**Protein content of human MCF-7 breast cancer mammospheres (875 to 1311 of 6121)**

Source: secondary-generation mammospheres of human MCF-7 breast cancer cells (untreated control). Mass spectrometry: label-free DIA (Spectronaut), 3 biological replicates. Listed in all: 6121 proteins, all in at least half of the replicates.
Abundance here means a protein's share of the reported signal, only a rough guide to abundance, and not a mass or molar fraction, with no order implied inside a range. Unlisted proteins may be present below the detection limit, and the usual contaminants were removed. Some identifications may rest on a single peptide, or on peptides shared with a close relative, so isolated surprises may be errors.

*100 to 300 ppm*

| gene | description |
| --- | --- |
| ABCD1 | ATP-binding cassette sub-family D member 1 |
| ABCF2 | ATP-binding cassette sub-family F member 2 |
| ABHD10 | Palmitoyl-protein thioesterase ABHD10, mitochondrial |
| ACACA | Acetyl-CoA carboxylase 1 |
| ACO1 | Cytoplasmic aconitate hydratase |
| ACOX1 | Peroxisomal acyl-coenzyme A oxidase 1 |
| ACSS1 | Acetyl-coenzyme A synthetase 2-like, mitochondrial |
| ACTL6A | Actin-like protein 6A |
| ADISSP | Adipose-secreted signaling protein |
| ADPRS | ADP-ribosylhydrolase ARH3 |
| ADSS2 | Adenylosuccinate synthetase isozyme 2 |
| AIG1 | Androgen-induced gene 1 protein |
| AIMP2 | Aminoacyl tRNA synthase complex-interacting multifunctional protein 2 |
| AKR1A1 | Aldo-keto reductase family 1 member A1 |
| ALAD | Delta-aminolevulinic acid dehydratase |
| ALG2 | Alpha-1,3/1,6-mannosyltransferase ALG2 |
| AP3M1 | AP-3 complex subunit mu-1 |
| AP3S2 | AP-3 complex subunit sigma-2 |
| ARHGAP1 | Rho GTPase-activating protein 1 |
| ARMC1 | Armadillo repeat-containing protein 1 |
| ARPC1B | Actin-related protein 2/3 complex subunit 1B |
| ATAD1 | Outer mitochondrial transmembrane helix translocase |
| ATP2A1 | Sarcoplasmic/endoplasmic reticulum calcium ATPase 1 |
| ATP5MF | ATP synthase F(0) complex subunit f, mitochondrial |
| ATP6V1C1 | V-type proton ATPase subunit C 1 |
| ATP6V1E1 | V-type proton ATPase subunit E 1 |
| ATP6V1F | V-type proton ATPase subunit F |
| ATP9A | Probable phospholipid-transporting ATPase IIA |
| ATXN2L | Ataxin-2-like protein |
| BAG1 | BAG family molecular chaperone regulator 1 |
| BAIAP2L1 | BAR/IMD domain-containing adapter protein 2-like 1 |
| BAX | Apoptosis regulator BAX |
| BAZ1B | Tyrosine-protein kinase BAZ1B |
| BCCIP | BRCA2 and CDKN1A-interacting protein |
| BNIP1 | Vesicle transport protein SEC20 |
| BPNT1 | 3'(2'),5'-bisphosphate nucleotidase 1 |
| BRIX1 | Ribosome biogenesis protein BRX1 homolog |
| BROX | BRO1 domain-containing protein BROX |
| BTF3L4 | Transcription factor BTF3 homolog 4 |
| BUD23 | 18S rRNA (guanine-N(7))-methyltransferase |
| BUD31 | Protein BUD31 homolog |
| C11orf68 | UPF0696 protein C11orf68 |
| CAB39 | Calcium-binding protein 39 |
| CCDC124 | Coiled-coil domain-containing protein 124 |
| CD58 | Lymphocyte function-associated antigen 3 |
| CDC42BPB | Serine/threonine-protein kinase MRCK beta |
| CDC5L | Cell division cycle 5-like protein |
| CELF1 | CUGBP Elav-like family member 1 |
| CERS6 | Ceramide synthase 6 |
| CFDP1 | Craniofacial development protein 1 |
| CGN | Cingulin |
| CHCHD6 | MICOS complex subunit MIC25 |
| CHERP | Calcium homeostasis endoplasmic reticulum protein |
| CHMP1B | Charged multivesicular body protein 1b |
| CHMP3 | Charged multivesicular body protein 3 |
| CHMP4B | Charged multivesicular body protein 4b |
| CHMP5 | Charged multivesicular body protein 5 |
| CISD1 | CDGSH iron-sulfur domain-containing protein 1 |
| CLMN | Calmin |
| CLPTM1 | Putative lipid scramblase CLPTM1 |
| CLPX | ATP-dependent clpX-like chaperone, mitochondrial |
| CMAS | N-acylneuraminate cytidylyltransferase |
| CMTR1 | Cap-specific mRNA (nucleoside-2'-O-)-methyltransferase 1 |
| CNOT1 | CCR4-NOT transcription complex subunit 1 |
| CNP | 2',3'-cyclic-nucleotide 3'-phosphodiesterase |
| CNPY3 | Protein canopy homolog 3 |
| COASY | Bifunctional coenzyme A synthase |
| COG3 | Conserved oligomeric Golgi complex subunit 3 |
| COG7 | Conserved oligomeric Golgi complex subunit 7 |
| COPS5 | COP9 signalosome complex subunit 5 |
| CORO1A | Coronin-1A |
| CPOX | Oxygen-dependent coproporphyrinogen-III oxidase, mitochondrial |
| CPT2 | Carnitine O-palmitoyltransferase 2, mitochondrial |
| CRK | Adapter molecule crk |
| CRNKL1 | Crooked neck-like protein 1 |
| CST3 | Cystatin-C |
| CSTF1 | Cleavage stimulation factor subunit 1 |
| CTBP2 | C-terminal-binding protein 2 |
| CTNNBL1 | Beta-catenin-like protein 1 |
| CTSA | Lysosomal protective protein |
| CYFIP1 | Cytoplasmic FMR1-interacting protein 1 |
| DAZAP1 | DAZ-associated protein 1 |
| DDI2 | Protein DDI1 homolog 2 |
| DDX27 | Probable ATP-dependent RNA helicase DDX27 |
| DERL1 | Derlin-1 |
| DIP2B | Disco-interacting protein 2 homolog B |
| DLG3 | Disks large homolog 3 |
| DNAJC1 | DnaJ homolog subfamily C member 1 |
| DNAJC2 | DnaJ homolog subfamily C member 2 |
| DNLZ | DNL-type zinc finger protein |
| DPY30 | Protein dpy-30 homolog |
| DTYMK | Thymidylate kinase |
| DYNC1I2 | Cytoplasmic dynein 1 intermediate chain 2 |
| DZIP3 | E3 ubiquitin-protein ligase DZIP3 |
| EBNA1BP2 | Probable rRNA-processing protein EBP2 |
| EEA1 | Early endosome antigen 1 |
| EHD4 | EH domain-containing protein 4 |
| EIF2B1 | Translation initiation factor eIF2B subunit alpha |
| EIF3C | Eukaryotic translation initiation factor 3 subunit C |
| ELOVL1 | Very long chain fatty acid elongase 1 |
| ELOVL5 | Very long chain fatty acid elongase 5 |
| ELP2 | Elongator complex protein 2 |
| EMC2 | ER membrane protein complex subunit 2 |
| EMG1 | Ribosomal RNA small subunit methyltransferase NEP1 |
| ENY2 | Transcription and mRNA export factor ENY2 |
| EPCAM | Epithelial cell adhesion molecule |
| EPM2AIP1 | EPM2A-interacting protein 1 |
| ERG28 | Ergosterol biosynthetic protein 28 homolog |
| ERLIN2 | Erlin-2 |
| EXOC2 | Exocyst complex component 2 |
| EXOC4 | Exocyst complex component 4 |
| EXOSC10 | Exosome complex component 10 |
| F11R | Junctional adhesion molecule A |
| FAHD1 | Oxaloacetate tautomerase FAHD1, mitochondrial |
| FAM174A | Membrane protein FAM174A |
| FAM50A | Protein FAM50A |
| FDXR | NADPH:adrenodoxin oxidoreductase, mitochondrial |
| FH | Fumarate hydratase, mitochondrial |
| FHOD1 | FH1/FH2 domain-containing protein 1 |
| FILIP1 | Filamin-A-interacting protein 1 |
| FKBP10 | Peptidyl-prolyl cis-trans isomerase FKBP10 |
| FKBP8 | Peptidyl-prolyl cis-trans isomerase FKBP8 |
| FKRP | Ribitol 5-phosphate transferase FKRP |
| FLII | Protein flightless-1 homolog |
| FSCN1 | Fascin |
| FTSJ3 | pre-rRNA 2'-O-ribose RNA methyltransferase FTSJ3 |
| GAK | Cyclin-G-associated kinase |
| GALNT6 | Polypeptide N-acetylgalactosaminyltransferase 6 |
| GAPVD1 | GTPase-activating protein and VPS9 domain-containing protein 1 |
| GDPD3 | Lysophospholipase D GDPD3 |
| GGA2 | ADP-ribosylation factor-binding protein GGA2 |
| GGH | Gamma-glutamyl hydrolase |
| GOLGA5 | Golgin subfamily A member 5 |
| GOLIM4 | Golgi integral membrane protein 4 |
| GOLPH3 | Golgi phosphoprotein 3 |
| GPR162 | Probable G-protein coupled receptor 162 |
| GPS1 | COP9 signalosome complex subunit 1 |
| GREB1 | Protein GREB1 |
| H2AZ1/H2AZ2 | Histone H2A.Z |
| HAT1 | Histone acetyltransferase type B catalytic subunit |
| HCCS | Holocytochrome c-type synthase |
| HDAC1 | Histone deacetylase 1 |
| HEXIM1 | Protein HEXIM1 |
| HGH1 | Protein HGH1 homolog |
| HIKESHI | Protein Hikeshi |
| HNRNPH2 | Heterogeneous nuclear ribonucleoprotein H2 |
| HSD17B8 | (3R)-3-hydroxyacyl-CoA dehydrogenase |
| HSP90AA4P | Putative heat shock protein HSP 90-alpha A4 |
| HSPA14 | Heat shock 70 kDa protein 14 |
| IER3IP1 | Immediate early response 3-interacting protein 1 |
| IGBP1 | Immunoglobulin-binding protein 1 |
| IGF2R | Cation-independent mannose-6-phosphate receptor |
| IGFBP5 | Insulin-like growth factor-binding protein 5 |
| IGSF3 | Immunoglobulin superfamily member 3 |
| INPPL1 | Phosphatidylinositol 3,4,5-trisphosphate 5-phosphatase 2 |
| IRGQ | Immunity-related GTPase family Q protein |
| ISG15 | Ubiquitin-like protein ISG15 |
| ITGB1 | Integrin beta-1 |
| ITPR3 | Inositol 1,4,5-trisphosphate-gated calcium channel ITPR3 |
| JUP | Junction plakoglobin |
| KIF4A | Chromosome-associated kinesin KIF4A |
| KPNA2 | Importin subunit alpha-1 |
| KPNB1 | Importin subunit beta-1 |
| LAMTOR2 | Ragulator complex protein LAMTOR2 |
| LASP1 | LIM and SH3 domain protein 1 |
| LMF2 | Lipase maturation factor 2 |
| LNPEP | Leucyl-cystinyl aminopeptidase |
| LNPK | Endoplasmic reticulum junction formation protein lunapark |
| LPCAT3 | Lysophospholipid acyltransferase 5 |
| LRCH4 | Leucine-rich repeat and calponin homology domain-containing protein 4 |
| LRRIQ1 | Leucine-rich repeat- and IQ domain-containing protein 1 |
| LSM12 | Protein LSM12 |
| LSM14B | Protein LSM14 homolog B |
| LSM6 | U6 snRNA-associated Sm-like protein LSm6 |
| LSS | Lanosterol synthase |
| MAGOH | Protein mago nashi homolog |
| MAL2 | Protein MAL2 |
| MAP7 | Ensconsin |
| MARS1 | Methionine--tRNA ligase, cytoplasmic |
| MBTPS2 | Membrane-bound transcription factor site-2 protease |
| MDK | Midkine |
| MEPCE | 7SK snRNA methylphosphate capping enzyme |
| METTL2B | tRNA N(3)-cytidine methyltransferase METTL2B |
| MGMT | Methylated-DNA--protein-cysteine methyltransferase |
| MIPEP | Mitochondrial intermediate peptidase |
| MKI67 | Proliferation marker protein Ki-67 |
| MKKS | Alternative protein MKKS |
| MPST | 3-mercaptopyruvate sulfurtransferase |
| MRI1 | Methylthioribose-1-phosphate isomerase |
| MRPL18 | Large ribosomal subunit protein uL18m |
| MRPL20 | Large ribosomal subunit protein bL20m |
| MRPL21 | Large ribosomal subunit protein bL21m |
| MRPL24 | Large ribosomal subunit protein uL24m |
| MRPL44 | Large ribosomal subunit protein mL44 |
| MRPL47 | Large ribosomal subunit protein uL29m |
| MRPL58 | Large ribosomal subunit protein mL62 |
| MRPS2 | Small ribosomal subunit protein uS2m |
| MRPS26 | Small ribosomal subunit protein mS26 |
| MRPS31 | Small ribosomal subunit protein mS31 |
| MRPS33 | Small ribosomal subunit protein mS33 |
| MRRF | Ribosome-recycling factor, mitochondrial |
| MRTO4 | mRNA turnover protein 4 homolog |
| MSTO1 | Protein misato homolog 1 |
| MT-CO2 | Cytochrome c oxidase subunit 2 |
| MT-ND2 | NADH-ubiquinone oxidoreductase chain 2 |
| MT-ND3 | NADH-ubiquinone oxidoreductase chain 3 |
| MTPN | Myotrophin |
| MTX1 | Metaxin-1 |
| MYBBP1A | Myb-binding protein 1A |
| MYCBP | c-Myc-binding protein |
| MYH10 | Myosin-10 |
| MYOF | Myoferlin |
| NAA25 | N-alpha-acetyltransferase 25, NatB auxiliary subunit |
| NAA35 | N-alpha-acetyltransferase 35, NatC auxiliary subunit |
| NAGLU | Alpha-N-acetylglucosaminidase |
| NAPG | Gamma-soluble NSF attachment protein |
| NAT10 | RNA cytidine acetyltransferase |
| NBPF19/NBPF14 | NBPF family member NBPF19 |
| NCBP1 | Nuclear cap-binding protein subunit 1 |
| NCLN | BOS complex subunit NCLN |
| NDUFA2 | NADH dehydrogenase [ubiquinone] 1 alpha subcomplex subunit 2 |
| NDUFA4 | Cytochrome c oxidase subunit NDUFA4 |
| NDUFA8 | NADH dehydrogenase [ubiquinone] 1 alpha subcomplex subunit 8 |
| NDUFB3 | NADH dehydrogenase [ubiquinone] 1 beta subcomplex subunit 3 |
| NDUFB4 | NADH dehydrogenase [ubiquinone] 1 beta subcomplex subunit 4 |
| NDUFB5 | NADH dehydrogenase [ubiquinone] 1 beta subcomplex subunit 5, mitochondrial |
| NDUFB7 | NADH dehydrogenase [ubiquinone] 1 beta subcomplex subunit 7 |
| NDUFS3 | NADH dehydrogenase [ubiquinone] iron-sulfur protein 3, mitochondrial |
| NDUFV2 | NADH dehydrogenase [ubiquinone] flavoprotein 2, mitochondrial |
| NELFB | Negative elongation factor B |
| NFKB2 | Nuclear factor NF-kappa-B p100 subunit |
| NIT1 | Deaminated glutathione amidase |
| NIT2 | Omega-amidase NIT2 |
| NOLC1 | Nucleolar and coiled-body phosphoprotein 1 |
| NPC2 | NPC intracellular cholesterol transporter 2 |
| NR2C2AP | Nuclear receptor 2C2-associated protein |
| NSFL1C | NSFL1 cofactor p47 |
| NT5DC1 | 5'-nucleotidase domain-containing protein 1 |
| NTMT1 | N-terminal Xaa-Pro-Lys N-methyltransferase 1 |
| NUDCD1 | NudC domain-containing protein 1 |
| NUDT5 | ADP-sugar pyrophosphatase |
| NUP107 | Nuclear pore complex protein Nup107 |
| NXN | Nucleoredoxin |
| OGA | Protein O-GlcNAcase |
| OGT | UDP-N-acetylglucosamine--peptide N-acetylglucosaminyltransferase 110 kDa subunit |
| OSTF1 | Osteoclast-stimulating factor 1 |
| OXSR1 | Serine/threonine-protein kinase OSR1 |
| P4HA1 | Prolyl 4-hydroxylase subunit alpha-1 |
| PAFAH1B2 | Platelet-activating factor acetylhydrolase IB subunit alpha2 |
| PAK4 | Serine/threonine-protein kinase PAK 4 |
| PAXBP1 | PAX3- and PAX7-binding protein 1 |
| PDHB | Pyruvate dehydrogenase E1 component subunit beta, mitochondrial |
| PDIA4 | Protein disulfide-isomerase A4 |
| PDIA5 | Protein disulfide-isomerase A5 |
| PDK3 | [Pyruvate dehydrogenase (acetyl-transferring)] kinase isozyme 3, mitochondrial |
| PDLIM1 | PDZ and LIM domain protein 1 |
| PDLIM7 | PDZ and LIM domain protein 7 |
| PDS5A | Sister chromatid cohesion protein PDS5 homolog A |
| PDS5B | Sister chromatid cohesion protein PDS5 homolog B |
| PEA15 | Astrocytic phosphoprotein PEA-15 |
| PEF1 | Peflin |
| PEX11B | Peroxisomal membrane protein 11B |
| PFAS | Phosphoribosylformylglycinamidine synthase |
| PFDN6 | Prefoldin subunit 6 |
| PI4KA | Phosphatidylinositol 4-kinase alpha |
| PIGS | GPI-anchor transamidase component PIGS |
| PIN4 | Peptidyl-prolyl cis-trans isomerase NIMA-interacting 4 |
| PIR | Pirin |
| PKP3 | Plakophilin-3 |
| PLCB3 | 1-phosphatidylinositol 4,5-bisphosphate phosphodiesterase beta-3 |
| PLD3 | 5'-3' exonuclease PLD3 |
| PLGRKT | Plasminogen receptor (KT) |
| PLOD3 | Multifunctional procollagen lysine hydroxylase and glycosyltransferase LH3 |
| PLPBP | Pyridoxal phosphate homeostasis protein |
| PLS1 | Plastin-1 |
| POLDIP2 | Polymerase delta-interacting protein 2 |
| POLR2F | DNA-directed RNA polymerases I, II, and III subunit RPABC2 |
| POLR2H | DNA-directed RNA polymerases I, II, and III subunit RPABC3 |
| POTEI | POTE ankyrin domain family member I |
| PPIC | Peptidyl-prolyl cis-trans isomerase C |
| PPP1CB | Serine/threonine-protein phosphatase PP1-beta catalytic subunit |
| PPP1R8 | Nuclear inhibitor of protein phosphatase 1 |
| PPP1R9B | Neurabin-2 |
| PPP2R5D | Serine/threonine-protein phosphatase 2A 56 kDa regulatory subunit delta isoform |
| PPP2R5E | Serine/threonine-protein phosphatase 2A 56 kDa regulatory subunit epsilon isoform |
| PPP4C | Serine/threonine-protein phosphatase 4 catalytic subunit |
| PPP4R3A | Serine/threonine-protein phosphatase 4 regulatory subunit 3A |
| PRDX4 | Peroxiredoxin-4 |
| PRKAR1A | cAMP-dependent protein kinase type I-alpha regulatory subunit |
| PRKCD | Protein kinase C delta type |
| PRKCI | Protein kinase C iota type |
| PRMT1 | Protein arginine N-methyltransferase 1 |
| PRPF3 | U4/U6 small nuclear ribonucleoprotein Prp3 |
| PRPF4 | U4/U6 small nuclear ribonucleoprotein Prp4 |
| PRPF40A | Pre-mRNA-processing factor 40 homolog A |
| PRX | Periaxin |
| PSMB7 | Proteasome subunit beta type-7 |
| PSMD13 | 26S proteasome non-ATPase regulatory subunit 13 |
| PSMG1 | Proteasome assembly chaperone 1 |
| PSPH | Phosphoserine phosphatase |
| PTCD3 | Small ribosomal subunit protein mS39 |
| PTGES | Prostaglandin E synthase |
| PTRHD1 | Putative peptidyl-tRNA hydrolase PTRHD1 |
| RAB5B | Ras-related protein Rab-5B |
| RABL3 | Rab-like protein 3 |
| RABL6 | Rab-like protein 6 |
| RANBP2 | E3 SUMO-protein ligase RanBP2 |
| RANGAP1 | Ran GTPase-activating protein 1 |
| RAP1A | Ras-related protein Rap-1A |
| RBBP5 | Retinoblastoma-binding protein 5 |
| RBBP9 | Serine hydrolase RBBP9 |
| RBM12 | RNA-binding protein 12 |
| RBM14 | RNA-binding protein 14 |
| RBM8A | RNA-binding protein 8A |
| RCOR1 | REST corepressor 1 |
| RECQL | ATP-dependent DNA helicase Q1 |
| RFC2 | Replication factor C subunit 2 |
| RFC3 | Replication factor C subunit 3 |
| RFC5 | Replication factor C subunit 5 |
| RHEB | GTP-binding protein Rheb |
| RIDA | 2-iminobutanoate/2-iminopropanoate deaminase |
| RIN1 | Ras and Rab interactor 1 |
| RO60 | RNA-binding protein RO60 |
| RPL10 | 60S ribosomal protein L10 |
| RPL11 | Large ribosomal subunit protein uL5 |
| RPL26L1 | Ribosomal protein uL24-like |
| RPL31 | Large ribosomal subunit protein eL31 |
| RPL37 | Large ribosomal subunit protein eL37 |
| RPRD1B | Regulation of nuclear pre-mRNA domain-containing protein 1B |
| RRP12 | RRP12-like protein |
| RSU1 | Ras suppressor protein 1 |
| S100P | Protein S100-P |
| SAFB2 | Scaffold attachment factor B2 |
| SAR1A | Small COPII coat GTPase SAR1A |
| SART1 | U4/U6.U5 tri-snRNP-associated protein 1 |
| SCO1 | Protein SCO1 homolog, mitochondrial |
| SDE2 | Splicing regulator SDE2 |
| SDHD | Succinate dehydrogenase [ubiquinone] cytochrome b small subunit, mitochondrial |
| SEC13 | Protein SEC13 homolog |
| SEC23IP | SEC23-interacting protein |
| SEL1L | Protein sel-1 homolog 1 |
| SF3B5 | Splicing factor 3B subunit 5 |
| SF3B6 | Splicing factor 3B subunit 6 |
| SLC26A2 | Sulfate transporter |
| SLC27A4 | Long-chain fatty acid transport protein 4 |
| SLC2A1 | Solute carrier family 2, facilitated glucose transporter member 1 |
| SLC35A4 | SLC35A4 upstream open reading frame protein |
| SLC3A2 | 4F2 cell-surface antigen heavy chain |
| SMC2 | Structural maintenance of chromosomes protein 2 |
| SMS | Spermine synthase |
| SNAP29 | Synaptosomal-associated protein 29 |
| SNAPC4 | snRNA-activating protein complex subunit 4 |
| SNRNP40 | U5 small nuclear ribonucleoprotein 40 kDa protein |
| SNX12 | Sorting nexin-12 |
| SNX6 | Sorting nexin-6 |
| SPTAN1 | Spectrin alpha chain, non-erythrocytic 1 |
| SRP19 | Signal recognition particle 19 kDa protein |
| SRPK1 | SRSF protein kinase 1 |
| SRPK2 | SRSF protein kinase 2 |
| SRPRA | Signal recognition particle receptor subunit alpha |
| SRPRB | Signal recognition particle receptor subunit beta |
| SRRT | Serrate RNA effector molecule homolog |
| SRSF3 | Serine/arginine-rich splicing factor 3 |
| SRSF5 | Serine/arginine-rich splicing factor 5 |
| STOM | Stomatin |
| STOML2 | Stomatin-like protein 2, mitochondrial |
| STRBP | Spermatid perinuclear RNA-binding protein |
| STRN | Striatin |
| STUB1 | E3 ubiquitin-protein ligase CHIP |
| STX6 | Syntaxin-6 |
| STX7 | Syntaxin-7 |
| STXBP3 | Syntaxin-binding protein 3 |
| SURF1 | Surfeit locus protein 1 |
| SYS1 | Protein SYS1 homolog |
| TBCC | Tubulin-specific chaperone C |
| TES | Testin |
| TFAM | Transcription factor A, mitochondrial |
| TFB1M | Dimethyladenosine transferase 1, mitochondrial |
| TGOLN2 | Trans-Golgi network integral membrane protein 2 |
| THUMPD3 | tRNA (guanine(6)-N(2))-methyltransferase THUMP3 |
| TIMM10 | Mitochondrial import inner membrane translocase subunit Tim10 |
| TKFC | Triokinase/FMN cyclase |
| TM9SF3 | Transmembrane 9 superfamily member 3 |
| TMED4 | Transmembrane emp24 domain-containing protein 4 |
| TMED5 | Transmembrane emp24 domain-containing protein 5 |
| TMEM109 | Voltage-gated monoatomic cation channel TMEM109 |
| TMEM256 | Transmembrane protein 256 |
| TMEM97 | Sigma intracellular receptor 2 |
| TMOD3 | Tropomodulin-3 |
| TMX2 | Thioredoxin-related transmembrane protein 2 |
| TOMM22 | Mitochondrial import receptor subunit TOM22 homolog |
| TOP2A | DNA topoisomerase 2-alpha |
| TPMT | Thiopurine S-methyltransferase |
| TRAPPC6B | Trafficking protein particle complex subunit 6B |
| TRIM25 | E3 ubiquitin/ISG15 ligase TRIM25 |
| TRIP6 | Thyroid receptor-interacting protein 6 |
| TRMT10C | tRNA methyltransferase 10 homolog C |
| TRNT1 | CCA tRNA nucleotidyltransferase 1, mitochondrial |
| TSNAXIP1 | Translin-associated factor X-interacting protein 1 |
| TSR2 | Pre-rRNA-processing protein TSR2 homolog |
| TSTD1 | Thiosulfate:glutathione sulfurtransferase |
| TUBA1C | Tubulin alpha-1C chain |
| TUBB2A | Tubulin beta-2A chain |
| TXLNA | Alpha-taxilin |
| UBE2A | Ubiquitin-conjugating enzyme E2 A |
| UBE2L3 | Ubiquitin-conjugating enzyme E2 L3 |
| UBE2O | (E3-independent) E2 ubiquitin-conjugating enzyme |
| UBE2Q1 | Ubiquitin-conjugating enzyme E2 Q1 |
| UBE2T | Ubiquitin-conjugating enzyme E2 T |
| UBL5 | Ubiquitin-like protein 5 |
| UBQLN1 | Ubiquilin-1 |
| UBQLN4 | Ubiquilin-4 |
| UBTF | Nucleolar transcription factor 1 |
| UQCRC2 | Cytochrome b-c1 complex subunit 2, mitochondrial |
| USP14 | Ubiquitin carboxyl-terminal hydrolase 14 |
| USP7 | Ubiquitin carboxyl-terminal hydrolase 7 |
| USP8 | Ubiquitin carboxyl-terminal hydrolase 8 |
| VANGL1 | Vang-like protein 1 |
| VAV2 | Guanine nucleotide exchange factor VAV2 |
| VGF | Neurosecretory protein VGF |
| VPS18 | Vacuolar protein sorting-associated protein 18 homolog |
| VPS4B | Vacuolar protein sorting-associated protein 4B |
| VTI1B | Vesicle transport through interaction with t-SNAREs homolog 1B |
| WARS1 | Tryptophan--tRNA ligase, cytoplasmic |
| WASF2 | Actin-binding protein WASF2 |
| WASH3P/WASH2P | Putative WAS protein family homolog 3 |
| WASHC4 | WASH complex subunit 4 |
| WASL | Actin nucleation-promoting factor WASL |
| WBP11 | WW domain-binding protein 11 |
| WDR18 | WD repeat-containing protein 18 |
| WDR77 | Methylosome protein WDR77 |
| XPOT | Exportin-T |
| YBX2 | Y-box-binding protein 2 |
| YIPF4 | Protein YIPF4 |
| YWHAH | 14-3-3 protein eta |
| YWHAQ | 14-3-3 protein theta |
| YY1 | Transcriptional repressor protein YY1 |